**TG 16:0_16:1_20:5**

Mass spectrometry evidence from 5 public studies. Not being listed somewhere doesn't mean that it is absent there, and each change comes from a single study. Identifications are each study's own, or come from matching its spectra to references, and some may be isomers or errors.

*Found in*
- bone (Homo sapiens) | 1 study
- white adipose tissue (Homo sapiens) | 1 study
- kidney (Mus musculus) | 1 study
- blood plasma (Mus musculus) | 1 study
- ear skin (Mus musculus) | 1 study

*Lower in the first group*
- Spade vs wild type at 10 weeks, in ear skin of mice at 10 weeks of age: 3× (n=3)